**atpF (ATP synthase subunit b), Francisella tularensis**

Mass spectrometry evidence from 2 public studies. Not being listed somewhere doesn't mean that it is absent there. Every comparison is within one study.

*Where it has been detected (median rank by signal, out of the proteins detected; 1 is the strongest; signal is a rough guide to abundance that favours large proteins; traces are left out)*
- cultured cells — rank 66 of 1300 (1 study)

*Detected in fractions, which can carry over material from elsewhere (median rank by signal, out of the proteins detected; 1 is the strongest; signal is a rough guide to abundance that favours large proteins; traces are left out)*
- cultured cells, membranes — rank 19 of 1100 (1 study)

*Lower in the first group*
- membrane-enriched fraction of Francisella tularensis subsp. novicida U112 cultures; lpxD1 null mutant vs wild type, both at 18 °C: 2.1-fold (n=3)
- membrane-enriched fraction of Francisella tularensis subsp. novicida U112 cultures; lpxD1 null mutant vs wild type, both at 21 °C: 1.9-fold (n=3)